**Triticum aestivum MBF1 Genome assembly chromosome: II [C1K737]**

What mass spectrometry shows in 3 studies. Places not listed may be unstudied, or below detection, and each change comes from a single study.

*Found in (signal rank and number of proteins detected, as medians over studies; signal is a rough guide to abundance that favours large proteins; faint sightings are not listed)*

• leaf [#550 of 4100 (1 study)]
• wheat flour [#1200 of 1900 (1 study)]
• root [#3400 of 6100 (1 study)]